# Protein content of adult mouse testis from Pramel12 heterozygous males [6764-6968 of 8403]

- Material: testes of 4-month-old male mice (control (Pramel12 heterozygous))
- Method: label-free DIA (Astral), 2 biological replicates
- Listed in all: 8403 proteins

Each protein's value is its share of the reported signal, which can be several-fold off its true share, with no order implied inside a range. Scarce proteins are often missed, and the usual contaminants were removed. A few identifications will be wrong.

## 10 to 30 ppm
- Afg2b – ATPase family gene 2 protein homolog B [A0A7N9VSG0]
- Ano1 – Anoctamin-1 [Q8BHY3]
- Arhgef18 – Rho guanine nucleotide exchange factor 18 [Q6P9R4]
- Art4 – Ecto-ADP-ribosyltransferase 4 [Q9CRA0]
- Asnsd1 – Asparagine synthetase domain-containing protein 1 [Q8BFS9]
- Atp2c1 – Calcium-transporting ATPase type 2C member 1 [Q80XR2]
- B3gat3 – Galactosylgalactosylxylosylprotein 3-beta-glucuronosyltransferase 3 [P58158]
- Bod1 – Biorientation of chromosomes in cell division protein 1 [Q5SQY2]
- Brme1 – Break repair meiotic recombinase recruitment factor 1 [Q6DIA7]
- Casp9 – Caspase-9 [Q8C3Q9]
- Ccdc182 – Coiled-coil domain-containing protein 182 [Q9D9C6]
- Ccna1 – Cyclin-A1 [Q61456]
- Ccnl1 – Cyclin-L1 [Q52KE7]
- Cdh23 – Cadherin-23 [Q99PF4]
- Cfap299 – Cilia- and flagella-associated protein 299 [Q810M1]
- Cfap69 – Cilia- and flagella-associated protein 69 [Q8BH53]
- Coq10b – Coenzyme Q-binding protein COQ10 homolog B, mitochondrial [Q3THF9]
- Cpn1 – Carboxypeptidase N catalytic chain [Q9JJN5]
- CS067_MOUSE – UPF0575 protein C19orf67 homolog [Q8CF25]
- Custos – Protein CUSTOS [Q3UY34]
- Dbn1 – Drebrin [Q9QXS6]
- Ddx10 – Probable ATP-dependent RNA helicase DDX10 [Q80Y44]
- Dtl – Denticleless protein homolog [Q3TLR7]
- Ect2 – Protein ECT2 [Q07139]
- Enpp1 – Ectonucleotide pyrophosphatase/phosphodiesterase family member 1 [P06802]
- Epb41 – Protein 4.1 [P48193]
- Eri1 – 3'-5' exoribonuclease 1 [Q7TMF2]
- Ezh2 – Histone-lysine N-methyltransferase EZH2 [Q61188]
- Fam187a – Ig-like V-type domain-containing protein FAM187A [Q9D3R5]
- Fam193a – Protein FAM193A [Q8CGI1]
- Fastk – Fas-activated serine/threonine kinase [Q9JIX9]
- Fblim1 – Filamin-binding LIM protein 1 [Q71FD7]
- Fbxl15 – F-box/LRR-repeat protein 15 [Q91W61]
- Fbxw2 – F-box/WD repeat-containing protein 2 [Q60584]
- Fdx2 – Ferredoxin-2, mitochondrial [Q9CPW2]
- Fhad1 – Forkhead-associated domain-containing protein 1 [A6PWD2]
- Fhod1 – FH1/FH2 domain-containing protein 1 [Q6P9Q4]
- Fmnl3 – Formin-like protein 3 [Q6ZPF4]
- Gabpb1 – GA-binding protein subunit beta-1 [Q00420]
- Gatc – Glutamyl-tRNA(Gln) amidotransferase subunit C, mitochondrial [Q8CBY0]
- Ggcx – Vitamin K-dependent gamma-carboxylase [Q9QYC7]
- Gna12 – Guanine nucleotide-binding protein subunit alpha-12 [P27600]
- Hcls1 – Hematopoietic lineage cell-specific protein [P49710]
- Hdac4 – Histone deacetylase 4 [Q6NZM9]
- Hps1 – BLOC-3 complex member HPS1 [O08983]
- Hsf2bp – Heat shock factor 2-binding protein [Q9D4G2]
- Ikbkg – NF-kappa-B essential modulator [O88522]
- L3mbtl4 – Lethal(3)malignant brain tumor-like protein 4 [B1B1A0]
- Llph – Protein LLP homolog [Q9D945]
- Lrrc18 – Leucine-rich repeat-containing protein 18 [Q9CQ07]
- Mak16 – Protein MAK16 homolog [Q8BGS0]
- Map3k21 – Mitogen-activated protein kinase kinase kinase 21 [Q8VDG6]
- Med16 – Mediator of RNA polymerase II transcription subunit 16 [Q6PGF3]
- Mfsd5 – Molybdate-anion transporter [Q921Y4]
- Mgrn1 – E3 ubiquitin-protein ligase MGRN1 [Q9D074]
- Mmaa – Methylmalonic aciduria type A homolog, mitochondrial [Q8C7H1]
- Nbea – Neurobeachin [Q9EPN1]
- Nfx1 – Transcriptional repressor NF-X1 [B1AY10]
- Nol10 – Nucleolar protein 10 [Q5RJG1]
- Nprl2 – GATOR1 complex protein NPRL2 [Q9WUE4]
- Nudt8 – Mitochondrial coenzyme A diphosphatase NUDT8 [Q9CR24]
- Pdf – Peptide deformylase, mitochondrial [S4R2K0]
- Pgap1 – GPI inositol-deacylase [Q3UUQ7]
- Pitpnm1 – Membrane-associated phosphatidylinositol transfer protein 1 [O35954]
- Pla2g4a – Cytosolic phospholipase A2 [P47713]
- Pnldc1 – Poly(A)-specific ribonuclease PNLDC1 [B2RXZ1]
- Poglut2 – Protein O-glucosyltransferase 2 [Q9JHP7]
- Polr1has – RNA polymerase I subunit H [Q8R0E5]
- Qtrt2 – Queuine tRNA-ribosyltransferase accessory subunit 2 [B8ZXI1]
- Rad51c – DNA repair protein RAD51 homolog 3 [Q924H5]
- Raf1 – RAF proto-oncogene serine/threonine-protein kinase [Q99N57]
- Ripk2 – Receptor-interacting serine/threonine-protein kinase 2 [P58801]
- Rnaseh2c – Ribonuclease H2 subunit C [Q9CQ18]
- Shq1 – Protein SHQ1 homolog [Q7TMX5]
- Slc16a3 – Monocarboxylate transporter 4 [P57787]
- Slc38a5 – Sodium-coupled neutral amino acid transporter 5 [Q3U1J0]
- Snap47 – Synaptosomal-associated protein 47 [Q8R570]
- St6galnac2 – Alpha-N-acetylgalactosaminide alpha-2,6-sialyltransferase 2 [P70277]
- Sumf1 – Formylglycine-generating enzyme [Q8R0F3]
- Tlcd1 – TLC domain-containing protein 1 [Q99JT6]
- Tm7sf2 – Delta(14)-sterol reductase TM7SF2 [Q71KT5]
- Tmcc1 – Transmembrane and coiled-coil domains protein 1 [Q69ZZ6]
- Tmem254 – Transmembrane protein 254 [P0DN89]
- Tmem59 – Transmembrane protein 59 [Q9QY73]
- Tomm40l – Mitochondrial import receptor subunit TOM40B [Q9CZR3]
- Tsen15 – tRNA-splicing endonuclease subunit Sen15 [Q8R3W5]
- Tusc1 – Tumor suppressor candidate gene 1 protein homolog [Q673H1]
- Usf2 – Upstream stimulatory factor 2 [Q64705]
- Utp20 – Small subunit processome component 20 homolog [Q5XG71]
- Zgpat – Zinc finger CCCH-type with G patch domain-containing protein [Q8VDM1]
- Zmiz2 – Zinc finger MIZ domain-containing protein 2 [Q8CIE2]
- Znf330 – Zinc finger protein 330 [Q922H9]

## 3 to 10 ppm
- Abhd16b – ABHD16B [Q80YU0]
- Acot1 – Acyl-coenzyme A thioesterase 1 [O55137]
- Adgrg1 – Adhesion G-protein coupled receptor G1 [Q8K209]
- Afap1 – Actin filament-associated protein 1 [Q80YS6]
- Agap3 – Arf-GAP with GTPase, ANK repeat and PH domain-containing protein 3 [Q8VHH5]
- Airim – AFG2-interacting ribosome maturation factor [Q499E6]
- Ajuba – LIM domain-containing protein ajuba [Q91XC0]
- Ankib1 – Ankyrin repeat and IBR domain-containing protein 1 [Q6ZPS6]
- Apoc3 – Apolipoprotein C-III [P33622]
- Arel1 – Apoptosis-resistant E3 ubiquitin protein ligase 1 [Q8CHG5]
- Atp10a – Phospholipid-transporting ATPase VA [O54827]
- Bahd1 – Bromo adjacent homology domain-containing 1 protein [Q497V6]
- Bckdk – Branched-chain alpha-ketoacid dehydrogenase kinase [O55028]
- Bcl10 – B-cell lymphoma/leukemia 10 [Q9Z0H7]
- Bcl2l2 – Bcl-2-like protein 2 [P70345]
- Bicd2 – Protein bicaudal D homolog 2 [Q921C5]
- C1qb – Complement C1q subcomponent subunit B [P14106]
- CA043_MOUSE – Protein C1orf43 homolog [Q8R092]
- Ccdc73 – Coiled-coil domain-containing protein 73 [Q8CDM4]
- Ccdc88b – Coiled-coil domain-containing protein 88B [Q4QRL3]
- Ccnc – Cyclin-C [Q62447]
- Cep290 – Centrosomal protein of 290 kDa [Q6A078]
- Cep44 – Centrosomal protein of 44 kDa [Q5HZK1]
- CG025_MOUSE – UPF0415 protein C7orf25 homolog [Q91WD4]
- Chaf1a – Chromatin assembly factor 1 subunit A [Q9QWF0]
- Crcp – DNA-directed RNA polymerase III subunit RPC9 [O35427]
- Crppa – D-ribitol-5-phosphate cytidylyltransferase [Q5RJG7]
- Dennd2b – DENN domain-containing protein 2B [Q924W7]
- Deptor – DEP domain-containing mTOR-interacting protein [Q570Y9]
- Dnajb12 – DnaJ homolog subfamily B member 12 [Q9QYI4]
- Dnm1 – Dynamin-1 [P39053]
- Dpp4 – Dipeptidyl peptidase 4 [P28843]
- Dusp22 – Dual specificity protein phosphatase 22 [Q99N11]
- Ecd – Protein ecdysoneless homolog [Q9CS74]
- Eif2ak2 – Interferon-induced, double-stranded RNA-activated protein kinase [Q03963]
- Epcam – Epithelial cell adhesion molecule [Q99JW5]
- Evi5 – Ecotropic viral integration site 5 protein [P97366]
- Fem1b – Protein fem-1 homolog B [Q9Z2G0]
- Fmnl1 – Formin-like protein 1 [Q9JL26]
- Frat1 – Proto-oncogene FRAT1 [P70339]
- Gan – Gigaxonin [Q8CA72]
- Gcfc2 – Intron Large complex component GCFC2 [Q8BKT3]
- Gdap2 – Ganglioside-induced differentiation-associated protein 2 [Q9DBL2]
- Ghdc – GH3 domain-containing protein [Q99J23]
- Gmfg – Glia maturation factor gamma [Q9ERL7]
- Haspin – Serine/threonine-protein kinase haspin [Q9Z0R0]
- Hmgn3 – High mobility group nucleosome-binding domain-containing protein 3 [Q9DCB1]
- Hpgd – 15-hydroxyprostaglandin dehydrogenase [NAD(+)] [Q8VCC1]
- Hps5 – BLOC-2 complex member HPS5 [P59438]
- Iigp1 – Interferon-inducible GTPase 1 [Q9QZ85]
- Itpkc – Inositol-trisphosphate 3-kinase C [Q7TS72]
- Jup – Junction plakoglobin [Q02257]
- KV2A4_MOUSE – Ig kappa chain V-II region 2S1.3 [P01629]
- Lca5 – Lebercilin [Q80ST9]
- Lipf – Gastric triacylglycerol lipase [Q9CPP7]
- Lpcat4 – Lysophospholipid acyltransferase LPCAT4 [Q6NVG1]
- Lrsam1 – E3 ubiquitin-protein ligase LRSAM1 [Q80ZI6]
- Madd – MAP kinase-activating death domain protein [Q80U28]
- Map4k3 – Mitogen-activated protein kinase kinase kinase kinase 3 [Q99JP0]
- Mau2 – MAU2 chromatid cohesion factor homolog [Q9D2X5]
- Med13 – Mediator of RNA polymerase II transcription subunit 13 [Q5SWW4]
- Med31 – Mediator of RNA polymerase II transcription subunit 31 [Q9CXU1]
- Mettl9 – Protein-L-histidine N-pros-methyltransferase [Q9EPL4]
- Morc2b – ATPase MORC2B [Q8C5W4]
- Mospd3 – Motile sperm domain-containing protein 3 [Q8BGG6]
- Mrtfa – Myocardin-related transcription factor A [Q8K4J6]
- Msh3 – DNA mismatch repair protein Msh3 [P13705]
- Mtf1 – Metal regulatory transcription factor 1 [Q07243]
- Mto1 – 5-taurinomethyluridine-[tRNA] synthase subunit MTO1, mitochondrial [Q923Z3]
- N4bp2l2 – NEDD4-binding protein 2-like 2 [Q8JZS6]
- Ncoa7 – Nuclear receptor coactivator 7 [Q6DFV7]
- Nuf2 – Kinetochore protein Nuf2 [Q99P69]
- Orc3 – Origin recognition complex subunit 3 [Q9JK30]
- Orc4 – Origin recognition complex subunit 4 [O88708]
- Pbx2 – Pre-B-cell leukemia transcription factor 2 [O35984]
- Pde3b – cGMP-inhibited 3',5'-cyclic phosphodiesterase 3B [Q61409]
- Pls1 – Plastin-1 [Q3V0K9]
- Pop7 – Ribonuclease P protein subunit p20 [Q9DCH2]
- Ppm1d – Protein phosphatase 1D [Q9QZ67]
- Ppp2r3c – Serine/threonine-protein phosphatase 2A regulatory subunit B'' subunit gamma [Q9JK24]
- Prmt6 – Protein arginine N-methyltransferase 6 [Q6NZB1]
- Ptpn6 – Tyrosine-protein phosphatase non-receptor type 6 [P29351]
- Pus1 – Pseudouridylate synthase 1 homolog [Q9WU56]
- Rapgef2 – Rap guanine nucleotide exchange factor 2 [Q8CHG7]
- Rbm11 – Splicing regulator RBM11 [Q80YT9]
- Rfx1 – MHC class II regulatory factor RFX1 [P48377]
- Ring1 – E3 ubiquitin-protein ligase RING1 [O35730]
- Rnaseh2b – Ribonuclease H2 subunit B [Q80ZV0]
- Rnf19b – E3 ubiquitin-protein ligase RNF19B [A2A7Q9]
- Rps6ka4 – Ribosomal protein S6 kinase alpha-4 [Q9Z2B9]
- Rps6kb2 – Ribosomal protein S6 kinase beta-2 [Q9Z1M4]
- Slain1 – SLAIN motif-containing protein 1 [Q68FF7]
- Slc13a5 – Na(+)/citrate cotransporter [Q67BT3]
- Slc1a5 – Neutral amino acid transporter B(0) [P51912]
- Slc35a3 – UDP-N-acetylglucosamine transporter [Q8R1T4]
- Spag5 – Sperm-associated antigen 5 [Q7TME2]
- SPMIP3 – Protein SPMIP3 [Q9DAA7]
- Steep1 – STING ER exit protein [Q8VDP2]
- Surf1 – Surfeit locus protein 1 [P09925]
- Syngr1 – Synaptogyrin-1 [O55100]
- Taf9b – Transcription initiation factor TFIID subunit 9B [Q6NZA9]
- Tango6 – Transport and Golgi organization protein 6 homolog [Q8C3S2]
- Tbc1d7 – TBC1 domain family member 7 [Q9D0K0]
- Tma16 – Translation machinery-associated protein 16 [Q9CR02]
- Tmem161a – Transmembrane protein 161A [Q8VCA6]
- Tspyl2 – Testis-specific Y-encoded-like protein 2 [Q7TQI8]
- Ttyh1 – Protein tweety homolog 1 [Q9D3A9]
- Usp1 – Ubiquitin carboxyl-terminal hydrolase 1 [Q8BJQ2]
- Usp38 – Ubiquitin carboxyl-terminal hydrolase 38 [Q8BW70]
- Utp3 – Something about silencing protein 10 [Q9JI13]
- Wdfy2 – WD repeat and FYVE domain-containing protein 2 [Q8BUB4]
- Zhx2 – Zinc fingers and homeoboxes protein 2 [Q8C0C0]
- Znf281 – Zinc finger protein 281 [Q99LI5]